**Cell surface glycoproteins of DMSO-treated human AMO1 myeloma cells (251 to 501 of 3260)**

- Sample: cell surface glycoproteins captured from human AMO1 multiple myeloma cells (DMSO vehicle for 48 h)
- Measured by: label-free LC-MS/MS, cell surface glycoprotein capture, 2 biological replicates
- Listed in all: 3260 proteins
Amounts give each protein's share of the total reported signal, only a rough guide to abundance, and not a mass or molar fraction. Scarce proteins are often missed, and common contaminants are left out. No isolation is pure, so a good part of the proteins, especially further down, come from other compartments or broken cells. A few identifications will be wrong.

| gene name | protein id | name | share (%) |
| --- | --- | --- | --- |
| TPP2 | P29144 | Tripeptidyl-peptidase 2 | 0.066 |
| PSMD2 | Q13200 | 26S proteasome non-ATPase regulatory subunit 2 | 0.065 |
| PTPRA | P18433 | Receptor-type tyrosine-protein phosphatase alpha | 0.065 |
| ATP5PO | P48047 | ATP synthase peripheral stalk subunit OSCP, mitochondrial | 0.065 |
| RPL14 | P50914 | Large ribosomal subunit protein eL14 | 0.065 |
| LONP1 | P36776 | Lon protease homolog, mitochondrial | 0.065 |
| VARS1 | P26640 | Valine--tRNA ligase | 0.064 |
| GTF2I | P78347 | General transcription factor II-I | 0.064 |
| LMNA | P02545 | Prelamin-A/C | 0.064 |
| SLC25A11 | Q02978 | Mitochondrial 2-oxoglutarate/malate carrier protein | 0.064 |
| EHD1 | Q9H4M9 | EH domain-containing protein 1 | 0.063 |
| SPCS2 | Q15005 | Signal peptidase complex subunit 2 | 0.063 |
| CCT8 | P50990 | T-complex protein 1 subunit theta | 0.063 |
| ALDH1L2 | Q3SY69 | Mitochondrial 10-formyltetrahydrofolate dehydrogenase | 0.062 |
| ICAM3 | P32942 | Intercellular adhesion molecule 3 | 0.062 |
| PDCD6IP | Q8WUM4 | Programmed cell death 6-interacting protein | 0.062 |
| SCARB1 | Q8WTV0 | Scavenger receptor class B member 1 | 0.062 |
| LARS1 | Q9P2J5 | Leucine--tRNA ligase, cytoplasmic | 0.062 |
| COX5A | P20674 | Cytochrome c oxidase subunit 5A, mitochondrial | 0.062 |
| MTHFD1 | P11586 | C-1-tetrahydrofolate synthase, cytoplasmic | 0.061 |
| SLC2A5 | P22732 | Solute carrier family 2, facilitated glucose transporter member 5 | 0.061 |
| CD53 | P19397 | Leukocyte surface antigen CD53 | 0.06 |
| P2RX7 | Q99572 | P2X purinoceptor 7 | 0.059 |
| EIF3B | P55884 | Eukaryotic translation initiation factor 3 subunit B | 0.059 |
| XPOT | O43592 | Exportin-T | 0.059 |
| NPTN | Q9Y639 | Neuroplastin | 0.059 |
| ANO6 | Q4KMQ2 | Anoctamin-6 | 0.059 |
| SF3B3 | Q15393 | Splicing factor 3B subunit 3 | 0.058 |
| SLC38A1 | Q9H2H9 | Sodium-coupled neutral amino acid symporter 1 | 0.058 |
| CHD4 | Q14839 | Chromodomain-helicase-DNA-binding protein 4 | 0.058 |
| STT3B | Q8TCJ2 | Dolichyl-diphosphooligosaccharide--protein glycosyltransferase subunit STT3B | 0.058 |
| TRMT10C | Q7L0Y3 | tRNA methyltransferase 10 homolog C | 0.058 |
| PDS5B | Q9NTI5 | Sister chromatid cohesion protein PDS5 homolog B | 0.058 |
| AFG3L2 | Q9Y4W6 | Mitochondrial inner membrane m-AAA protease component AFG3L2 | 0.058 |
| RPL37A | P61513 | Large ribosomal subunit protein eL43 | 0.057 |
| NDUFS1 | P28331 | NADH-ubiquinone oxidoreductase 75 kDa subunit, mitochondrial | 0.057 |
| NPEPPS | P55786 | Puromycin-sensitive aminopeptidase | 0.057 |
| TECR | Q9NZ01 | Very-long-chain enoyl-CoA reductase | 0.057 |
| EIF4A1 | P60842 | Eukaryotic initiation factor 4A-I | 0.057 |
| HLA-DPB1 | P04440 | HLA class II histocompatibility antigen, DP beta 1 chain | 0.056 |
| DKC1 | O60832 | H/ACA ribonucleoprotein complex subunit DKC1 | 0.056 |
| MT-CO3 | P00414 | Cytochrome c oxidase subunit 3 | 0.056 |
| CCT5 | P48643 | T-complex protein 1 subunit epsilon | 0.056 |
| DDX21 | Q9NR30 | Nucleolar RNA helicase 2 | 0.056 |
| SRPRA | P08240 | Signal recognition particle receptor subunit alpha | 0.055 |
| PHGDH | O43175 | D-3-phosphoglycerate dehydrogenase | 0.055 |
| NOMO3/NOMO2 | P69849 | BOS complex subunit NOMO3 | 0.055 |
| OPA1 | O60313 | Dynamin-like GTPase OPA1, mitochondrial | 0.055 |
| NUP93 | Q8N1F7 | Nuclear pore complex protein Nup93 | 0.054 |
| RARS1 | P54136 | Arginine--tRNA ligase, cytoplasmic | 0.054 |
| PRPF6 | O94906 | Pre-mRNA-processing factor 6 | 0.054 |
| ITGB7 | P26010 | Integrin beta-7 | 0.054 |
| HNRNPC | P07910 | Heterogeneous nuclear ribonucleoproteins C1/C2 | 0.053 |
| AIFM1 | O95831 | Apoptosis-inducing factor 1, mitochondrial | 0.053 |
| SUCLG1 | P53597 | Succinate--CoA ligase [ADP/GDP-forming] subunit alpha, mitochondrial | 0.053 |
| NSUN2 | Q08J23 | RNA cytosine C(5)-methyltransferase NSUN2 | 0.052 |
| RBM14 | Q96PK6 | RNA-binding protein 14 | 0.052 |
| RALY | Q9UKM9 | RNA-binding protein Raly | 0.052 |
| RPS27A/UBA52/UBB/… | P62979 | Ubiquitin-ribosomal protein eS31 fusion protein | 0.052 |
| TOP2A | P11388 | DNA topoisomerase 2-alpha | 0.052 |
| PFKL | P17858 | ATP-dependent 6-phosphofructokinase, liver type | 0.052 |
| HNRNPA0 | Q13151 | Heterogeneous nuclear ribonucleoprotein A0 | 0.052 |
| EIF3C/EIF3CL | Q99613 | Eukaryotic translation initiation factor 3 subunit C | 0.051 |
| ICAM2 | P13598 | Intercellular adhesion molecule 2 | 0.051 |
| RPL12 | P30050 | Large ribosomal subunit protein uL11 | 0.051 |
| SLC43A3 | Q8NBI5 | Equilibrative nucleobase transporter 1 | 0.05 |
| NAMPT | P43490 | Nicotinamide phosphoribosyltransferase | 0.05 |
| TM9SF3 | Q9HD45 | Transmembrane 9 superfamily member 3 | 0.05 |
| AHSA1 | O95433 | Activator of 90 kDa heat shock protein ATPase homolog 1 | 0.05 |
| RANBP2 | P49792 | E3 SUMO-protein ligase RanBP2 | 0.05 |
| SLC30A1 | Q9Y6M5 | Proton-coupled zinc antiporter SLC30A1 | 0.049 |
| MKI67 | P46013 | Proliferation marker protein Ki-67 | 0.049 |
| HNRNPF | P52597 | Heterogeneous nuclear ribonucleoprotein F | 0.049 |
| EBP | Q15125 | 3-beta-hydroxysteroid-Delta(8),Delta(7)-isomerase | 0.049 |
| RAC2 | P15153 | Ras-related C3 botulinum toxin substrate 2 | 0.049 |
| SUCLA2 | Q9P2R7 | Succinate--CoA ligase [ADP-forming] subunit beta, mitochondrial | 0.048 |
| HADHA | P40939 | Trifunctional enzyme subunit alpha, mitochondrial | 0.048 |
| PDHA1 | P08559 | Pyruvate dehydrogenase E1 component subunit alpha, somatic form, mitochondrial | 0.048 |
| PLEC | Q15149 | Plectin | 0.048 |
| TRA2B | P62995 | Transformer-2 protein homolog beta | 0.047 |
| RPS5 | P46782 | Small ribosomal subunit protein uS7 | 0.047 |
| PRDX1 | Q06830 | Peroxiredoxin-1 | 0.047 |
| UFL1 | O94874 | E3 UFM1-protein ligase 1 | 0.047 |
| HSPE1 | P61604 | 10 kDa heat shock protein, mitochondrial | 0.047 |
| DHX9 | Q08211 | ATP-dependent RNA helicase A | 0.047 |
| LGALS3 | P17931 | Galectin-3 | 0.046 |
| RPL27 | P61353 | Large ribosomal subunit protein eL27 | 0.046 |
| UQCRC1 | P31930 | Cytochrome b-c1 complex subunit 1, mitochondrial | 0.046 |
| PSMC5 | P62195 | 26S proteasome regulatory subunit 8 | 0.046 |
| SMC4 | Q9NTJ3 | Structural maintenance of chromosomes protein 4 | 0.046 |
| UBR4 | Q5T4S7 | E3 ubiquitin-protein ligase UBR4 | 0.046 |
| NAT10 | Q9H0A0 | RNA cytidine acetyltransferase | 0.045 |
| RRBP1 | Q9P2E9 | Ribosome-binding protein 1 | 0.045 |
| HADH | Q16836 | Hydroxyacyl-coenzyme A dehydrogenase, mitochondrial | 0.045 |
| CYBA | P13498 | Cytochrome b-245 light chain | 0.044 |
| PLXNC1 | O60486 | Plexin-C1 | 0.044 |
| DNAJB11 | Q9UBS4 | DnaJ homolog subfamily B member 11 | 0.044 |
| GART | P22102 | Trifunctional purine biosynthetic protein adenosine-3 | 0.044 |
| RNF213 | Q63HN8 | E3 ubiquitin-protein ligase RNF213 | 0.044 |
| HSD17B12 | Q53GQ0 | Very-long-chain 3-oxoacyl-CoA reductase | 0.044 |
| MTA2 | O94776 | Metastasis-associated protein MTA2 | 0.044 |
| NONO | Q15233 | Non-POU domain-containing octamer-binding protein | 0.044 |
| SLC2A3/SLC2A14 | P11169 | Solute carrier family 2, facilitated glucose transporter member 3 | 0.043 |
| FMNL1 | O95466 | Formin-like protein 1 | 0.043 |
| CCDC47 | Q96A33 | PAT complex subunit CCDC47 | 0.042 |
| CD74 | P04233 | HLA class II histocompatibility antigen gamma chain | 0.042 |
| SND1 | Q7KZF4 | Staphylococcal nuclease domain-containing protein 1 | 0.042 |
| PES1 | O00541 | Pescadillo homolog | 0.042 |
| LRRC8D | Q7L1W4 | Volume-regulated anion channel subunit LRRC8D | 0.042 |
| PDCD11 | Q14690 | Protein RRP5 homolog | 0.042 |
| ERAP1 | Q9NZ08 | Endoplasmic reticulum aminopeptidase 1 | 0.042 |
| MCM5 | P33992 | DNA replication licensing factor MCM5 | 0.042 |
| CLPTM1L | Q96KA5 | Lipid scramblase CLPTM1L | 0.042 |
| RRP12 | Q5JTH9 | RRP12-like protein | 0.041 |
| CNOT1 | A5YKK6 | CCR4-NOT transcription complex subunit 1 | 0.041 |
| TIMM44 | O43615 | Mitochondrial import inner membrane translocase subunit TIM44 | 0.041 |
| IRAG2 | Q12912 | Inositol 1,4,5-triphosphate receptor associated 2 | 0.041 |
| SETDB1 | Q15047 | Histone-lysine N-methyltransferase SETDB1 | 0.041 |
| ACAA2 | P42765 | 3-ketoacyl-CoA thiolase, mitochondrial | 0.041 |
| ACTA1/ACTC1 | P68133 | Actin, alpha skeletal muscle | 0.04 |
| RPL31 | P62899 | Large ribosomal subunit protein eL31 | 0.04 |
| PSMC4 | P43686 | 26S proteasome regulatory subunit 6B | 0.04 |
| AGK | Q53H12 | Acylglycerol kinase, mitochondrial | 0.04 |
| CNNM3 | Q8NE01 | Metal transporter CNNM3 | 0.04 |
| LRRC8A | Q8IWT6 | Volume-regulated anion channel subunit LRRC8A | 0.04 |
| SPCS3 | P61009 | Signal peptidase complex subunit 3 | 0.04 |
| HEATR1 | Q9H583 | HEAT repeat-containing protein 1 | 0.04 |
| PGAM5 | Q96HS1 | Serine/threonine-protein phosphatase PGAM5, mitochondrial | 0.04 |
| PODXL | O00592 | Podocalyxin | 0.04 |
| ETFB | P38117 | Electron transfer flavoprotein subunit beta | 0.04 |
| AARS1 | P49588 | Alanine--tRNA ligase, cytoplasmic | 0.039 |
| SMC2 | O95347 | Structural maintenance of chromosomes protein 2 | 0.039 |
| USO1 | O60763 | General vesicular transport factor p115 | 0.039 |
| DDX24 | Q9GZR7 | ATP-dependent RNA helicase DDX24 | 0.039 |
| PSMD6 | Q15008 | 26S proteasome non-ATPase regulatory subunit 6 | 0.039 |
| PCNA | P12004 | Proliferating cell nuclear antigen | 0.039 |
| TRIM28 | Q13263 | Transcription intermediary factor 1-beta | 0.039 |
| RBMX/RBMXL1 | P38159 | RNA-binding motif protein, X chromosome | 0.039 |
| NUCB1 | Q02818 | Nucleobindin-1 | 0.038 |
| SLIRP | Q9GZT3 | SRA stem-loop-interacting RNA-binding protein, mitochondrial | 0.038 |
| QARS1 | P47897 | Glutamine--tRNA ligase | 0.038 |
| OAT | P04181 | Ornithine aminotransferase, mitochondrial | 0.038 |
| TARS2 | Q9BW92 | Threonine--tRNA ligase, mitochondrial | 0.038 |
| ETFA | P13804 | Electron transfer flavoprotein subunit alpha, mitochondrial | 0.037 |
| NUP205 | Q92621 | Nuclear pore complex protein Nup205 | 0.037 |
| TMEM33 | P57088 | Transmembrane protein 33 | 0.037 |
| SMCHD1 | A6NHR9 | Structural maintenance of chromosomes flexible hinge domain-containing protein 1 | 0.037 |
| EIF4A3 | P38919 | Eukaryotic initiation factor 4A-III | 0.037 |
| NDUFS2 | O75306 | NADH dehydrogenase [ubiquinone] iron-sulfur protein 2, mitochondrial | 0.037 |
| SLC2A1 | P11166 | Solute carrier family 2, facilitated glucose transporter member 1 | 0.037 |
| ARCN1 | P48444 | Coatomer subunit delta | 0.037 |
| GOLIM4 | O00461 | Golgi integral membrane protein 4 | 0.036 |
| EIF3I | Q13347 | Eukaryotic translation initiation factor 3 subunit I | 0.036 |
| PSMC2 | P35998 | 26S proteasome regulatory subunit 7 | 0.036 |
| CXCR4 | P61073 | C-X-C chemokine receptor type 4 | 0.036 |
| SLC25A4 | P12235 | ADP/ATP translocase 1 | 0.036 |
| IRF4 | Q15306 | Interferon regulatory factor 4 | 0.035 |
| SMARCA4 | P51532 | SWI/SNF-related matrix-associated actin-dependent regulator of chromatin subfamily A member 4 | 0.035 |
| NDUFA9 | Q16795 | NADH dehydrogenase [ubiquinone] 1 alpha subcomplex subunit 9, mitochondrial | 0.035 |
| SRRM2 | Q9UQ35 | Serine/arginine repetitive matrix protein 2 | 0.035 |
| IPO5 | O00410 | Importin-5 | 0.035 |
| ITGA6 | P23229 | Integrin alpha-6 | 0.034 |
| PCBP2 | Q15366 | Poly(rC)-binding protein 2 | 0.034 |
| MPZL1 | O95297 | Myelin protein zero-like protein 1 | 0.034 |
| LNPEP | Q9UIQ6 | Leucyl-cystinyl aminopeptidase | 0.034 |
| RPS17 | P08708 | Small ribosomal subunit protein eS17 | 0.034 |
| PCK2 | Q16822 | Phosphoenolpyruvate carboxykinase [GTP], mitochondrial | 0.034 |
| DERL1 | Q9BUN8 | Derlin-1 | 0.034 |
| HP1BP3 | Q5SSJ5 | Heterochromatin protein 1-binding protein 3 | 0.034 |
| BAZ1B | Q9UIG0 | Tyrosine-protein kinase BAZ1B | 0.034 |
| MDH2 | P40926 | Malate dehydrogenase, mitochondrial | 0.034 |
| VDAC3 | Q9Y277 | Non-selective voltage-gated ion channel VDAC3 | 0.033 |
| PSMD11 | O00231 | 26S proteasome non-ATPase regulatory subunit 11 | 0.033 |
| RPL22 | P35268 | Large ribosomal subunit protein eL22 | 0.033 |
| HUWE1 | Q7Z6Z7 | E3 ubiquitin-protein ligase HUWE1 | 0.033 |
| LILRB4 | Q8NHJ6 | Leukocyte immunoglobulin-like receptor subfamily B member 4 | 0.033 |
| PDIA6 | Q15084 | Protein disulfide-isomerase A6 | 0.033 |
| SLC25A13 | Q9UJS0 | Electrogenic aspartate/glutamate antiporter SLC25A13, mitochondrial | 0.032 |
| SRP68 | Q9UHB9 | Signal recognition particle subunit SRP68 | 0.032 |
| KARS1 | Q15046 | Lysine--tRNA ligase | 0.032 |
| H2BC5 | P58876 | Histone H2B type 1-D | 0.031 |
| DST | Q03001 | Dystonin | 0.031 |
| AP3B1 | O00203 | AP-3 complex subunit beta-1 | 0.031 |
| NCL | P19338 | Nucleolin | 0.031 |
| RO60 | P10155 | RNA-binding protein RO60 | 0.031 |
| CTPS1 | P17812 | CTP synthase 1 | 0.031 |
| NOC2L | Q9Y3T9 | Nucleolar complex protein 2 homolog | 0.031 |
| GEMIN5 | Q8TEQ6 | Gem-associated protein 5 | 0.031 |
| CORO1A | P31146 | Coronin-1A | 0.031 |
| CLPX | O76031 | ATP-dependent clpX-like chaperone, mitochondrial | 0.031 |
| TRAM1 | Q15629 | Translocating chain-associated membrane protein 1 | 0.03 |
| MSH2 | P43246 | DNA mismatch repair protein Msh2 | 0.03 |
| ARF1/ARF3 | P84077 | ADP-ribosylation factor 1 | 0.03 |
| ARF4 | P18085 | ADP-ribosylation factor 4 | 0.03 |
| ALDH18A1 | P54886 | Delta-1-pyrroline-5-carboxylate synthase | 0.03 |
| SLC25A1 | P53007 | Tricarboxylate transport protein, mitochondrial | 0.03 |
| SDF4 | Q9BRK5 | 45 kDa calcium-binding protein | 0.03 |
| NDUFV1 | P49821 | NADH dehydrogenase [ubiquinone] flavoprotein 1, mitochondrial | 0.03 |
| IFI16 | Q16666 | Gamma-interferon-inducible protein 16 | 0.03 |
| ADAM10 | O14672 | Disintegrin and metalloproteinase domain-containing protein 10 | 0.03 |
| EIF3E | P60228 | Eukaryotic translation initiation factor 3 subunit E | 0.03 |
| CD99L2 | Q8TCZ2 | CD99 antigen-like protein 2 | 0.03 |
| SRPRB | Q9Y5M8 | Signal recognition particle receptor subunit beta | 0.03 |
| NDUFS3 | O75489 | NADH dehydrogenase [ubiquinone] iron-sulfur protein 3, mitochondrial | 0.03 |
| DNM2 | P50570 | Dynamin-2 | 0.029 |
| ATP2B4 | P23634 | Plasma membrane calcium-transporting ATPase 4 | 0.029 |
| MCM3 | P25205 | DNA replication licensing factor MCM3 | 0.029 |
| ATP5PD | O75947 | ATP synthase peripheral stalk subunit d, mitochondrial | 0.029 |
| RPSA | P08865 | Small ribosomal subunit protein uS2 | 0.029 |
| TMED10 | P49755 | Transmembrane emp24 domain-containing protein 10 | 0.029 |
| XRCC5 | P13010 | X-ray repair cross-complementing protein 5 | 0.029 |
| HNRNPK | P61978 | Heterogeneous nuclear ribonucleoprotein K | 0.029 |
| LILRB1 | Q8NHL6 | Leukocyte immunoglobulin-like receptor subfamily B member 1 | 0.029 |
| MAP2K2 | P36507 | Dual specificity mitogen-activated protein kinase kinase 2 | 0.028 |
| IDH3B | O43837 | Isocitrate dehydrogenase [NAD] subunit beta, mitochondrial | 0.028 |
| LMAN2 | Q12907 | Vesicular integral-membrane protein VIP36 | 0.028 |
| AIMP1 | Q12904 | Aminoacyl tRNA synthase complex-interacting multifunctional protein 1 | 0.028 |
| SLC39A10 | Q9ULF5 | Zinc transporter ZIP10 | 0.028 |
| UQCRFS1/UQCRFS1P1 | P47985 | Cytochrome b-c1 complex subunit Rieske, mitochondrial | 0.028 |
| COX5B | P10606 | Cytochrome c oxidase subunit 5B, mitochondrial | 0.028 |
| PYCR1 | P32322 | Pyrroline-5-carboxylate reductase 1, mitochondrial | 0.028 |
| DHCR7 | Q9UBM7 | 7-dehydrocholesterol reductase | 0.028 |
| DDX19A | Q9NUU7 | ATP-dependent RNA helicase DDX19A | 0.028 |
| CEBPZ | Q03701 | CCAAT/enhancer-binding protein zeta | 0.027 |
| ILF3 | Q12906 | Interleukin enhancer-binding factor 3 | 0.027 |
| ATG9A | Q7Z3C6 | Autophagy-related protein 9A | 0.027 |
| MTHFD2 | P13995 | Bifunctional methylenetetrahydrofolate dehydrogenase/cyclohydrolase, mitochondrial | 0.027 |
| POLR2A | P24928 | DNA-directed RNA polymerase II subunit RPB1 | 0.027 |
| CDK1 | P06493 | Cyclin-dependent kinase 1 | 0.027 |
| ANXA6 | P08133 | Annexin A6 | 0.027 |
| ILF2 | Q12905 | Interleukin enhancer-binding factor 2 | 0.027 |
| HNRNPL | P14866 | Heterogeneous nuclear ribonucleoprotein L | 0.027 |
| HNRNPA2B1 | P22626 | Heterogeneous nuclear ribonucleoproteins A2/B1 | 0.027 |
| PIEZO1 | Q92508 | Piezo-type mechanosensitive ion channel component 1 | 0.027 |
| ECPAS | Q5VYK3 | Proteasome adapter and scaffold protein ECM29 | 0.027 |
| PDS5A | Q29RF7 | Sister chromatid cohesion protein PDS5 homolog A | 0.027 |
| KMT2C | Q8NEZ4 | Histone-lysine N-methyltransferase 2C | 0.026 |
| SLC25A12 | O75746 | Electrogenic aspartate/glutamate antiporter SLC25A12, mitochondrial | 0.026 |
| HLA-DQB1 | P01920 | HLA class II histocompatibility antigen, DQ beta 1 chain | 0.026 |
| SDHA | P31040 | Succinate dehydrogenase [ubiquinone] flavoprotein subunit, mitochondrial | 0.026 |
| CD4 | P01730 | T-cell surface glycoprotein CD4 | 0.026 |
| PDHB | P11177 | Pyruvate dehydrogenase E1 component subunit beta, mitochondrial | 0.026 |
| TARS1 | P26639 | Threonine--tRNA ligase 1, cytoplasmic | 0.026 |
| ESYT1 | Q9BSJ8 | Extended synaptotagmin-1 | 0.026 |
| GLDC | P23378 | Glycine dehydrogenase (decarboxylating), mitochondrial | 0.026 |
| SLC6A6 | P31641 | Sodium- and chloride-dependent taurine transporter | 0.026 |
| DDX10 | Q13206 | Probable ATP-dependent RNA helicase DDX10 | 0.026 |
| DAG1 | Q14118 | Dystroglycan 1 | 0.026 |
| PSMC1 | P62191 | 26S proteasome regulatory subunit 4 | 0.026 |
| ITGA3 | P26006 | Integrin alpha-3 | 0.026 |
| MSH6 | P52701 | DNA mismatch repair protein Msh6 | 0.026 |